Title: Mus musculus Cytochrome P450 2A4 (Cyp2a4) [P15392]

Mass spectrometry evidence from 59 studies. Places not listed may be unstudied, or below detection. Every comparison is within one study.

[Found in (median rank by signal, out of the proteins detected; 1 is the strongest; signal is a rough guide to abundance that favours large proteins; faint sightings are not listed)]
hepatocytes	rank 750 of 4900 (2 studies, 600 to 900)
kidney	rank 1300 of 5800 (15 studies, middle half 1100 to 2100)
liver	rank 1400 of 5300 (30 studies, middle half 880 to 2500)
kidney tubules	rank 2600 of 6100 (2 studies, 2600 to 2700)
liver-recruited macrophages	rank 2700 of 4600 (1 study)
lung	rank 3500 of 6100 (2 studies, 3200 to 3900)
glomerulus	rank 3900 of 7400 (2 studies, 3800 to 4000)
glomeruli	rank 4700 of 9700 (1 study)
kidney glomerulus	rank 5400 of 8800 (1 study)

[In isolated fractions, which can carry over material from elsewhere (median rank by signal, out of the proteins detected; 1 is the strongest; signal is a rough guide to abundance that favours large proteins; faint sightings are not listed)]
kidney, integral membranes	rank 100 of 1700 (1 study)
liver, mitochondria	rank 440 of 2700 (1 study)
liver, nuclear extract	rank 700 of 6500 (1 study)
liver, cytoplasm	rank 990 of 6600 (1 study)

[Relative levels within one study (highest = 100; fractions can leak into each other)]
liver 100, kidney 63, brain 5
kidney 100, liver 14, brain 10

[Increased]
mitochondria isolated from liver of adult C3H/HeJ mice | DEN-induced tumor vs saline-treated liver | 40× (n=8)
mitochondria isolated from liver of adult C3H/HeJ mice | DEN-induced tumor vs nontumor tissue of DEN-treated mice | 19× (n=9)
mitochondria-enriched fractions from liver of adult female Skh-1 hairless mice | Keap1 knockdown vs wild type | 2.8× (n=3)
liver of C57BL/6J mice | 4 weeks vs 1 week of age | 19× (n=10)

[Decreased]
kidney of adult male C57BL/6 mice | sepsis-associated acute kidney injury vs sepsis without kidney injury, both 24 h after LPS | 1.6× (n=6)
liver of C57BL/6N-background mice | Apc/Smad4 intestinal cancer cachexia vs wild-type littermates, females | 3.1× (n=2)
liver of C57BL/6N-background mice | Apc/Smad4 intestinal cancer cachexia vs wild-type littermates, males | 3.7× (n=2)
liver of BALB/c nude mice | SEKI melanoma xenograft cachexia vs tumour-free controls, females | 1.9× (n=2)
liver of mice | HPRT1 DsiRNA lipid nanoparticles vs no lipid nanoparticles, wild type | 2.6× (n=3)
liver of mice | HPRT1 DsiRNA lipid nanoparticles vs no lipid nanoparticles, LDLR knockout | 6.2× (n=3)
livers of adult female mice after 24 h fasting | hepatocyte Tsc1 knockout vs wild type | 2.3× (n=4)
livers of adult female mice after 24 h fasting | hepatocyte Tsc1 knockout with RagA GTP vs wild type | 3.8× (n=4)

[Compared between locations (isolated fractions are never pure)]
Mus musculus | kidney vs brain | 9.7× higher (n=2)
Mus musculus nuclear extract | kidney vs liver, ZT4 | 7.6× lower (n=3)
Mus musculus nuclear extract | kidney vs liver, ZT7 | 4.5× lower (n=3)
Mus musculus nuclear extract | kidney vs liver, ZT10 | 6.7× lower (n=3)
Mus musculus | liver vs brain | 20× higher (n=2)
Mus musculus membranes | lung vs liver | quantified only in Liver untreated (n=3)
Mus musculus nuclear extract | lung vs liver, ZT7 | 33× lower (n=3)
Mus musculus nuclear extract | lung vs liver, ZT10 | 40× lower (n=3)